**Proteins bound to the endogenous alg-1 mRNA in UV-crosslinked Caenorhabditis elegans young adults**

Wild-type N2 young adult worms were UV-crosslinked at 254 nm, and the untagged alg-1 transcript was captured from whole-worm lysates with biotinylated DNA probes complementary to it. The control applied gfp-directed probes to the same kind of N2 lysate, where they have no target. ALG-1 is one of the main Argonaute proteins that carry microRNAs in C. elegans.

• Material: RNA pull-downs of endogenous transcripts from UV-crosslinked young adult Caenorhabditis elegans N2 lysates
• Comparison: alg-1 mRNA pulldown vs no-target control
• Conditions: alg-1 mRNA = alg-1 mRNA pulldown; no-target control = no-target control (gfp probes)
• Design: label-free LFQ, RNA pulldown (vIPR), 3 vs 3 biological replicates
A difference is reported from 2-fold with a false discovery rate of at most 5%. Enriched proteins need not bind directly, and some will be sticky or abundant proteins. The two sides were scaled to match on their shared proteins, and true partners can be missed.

Of 138 proteins compared, 1 was enriched.

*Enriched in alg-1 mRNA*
• fubl-2, K Homology domain-containing protein [Q23487]  4.9x

The KH-domain protein FUBL-2 stands out, and it is also enriched in pulldowns of other transcripts, so it is more likely a common mRNA binder than one specific to alg-1.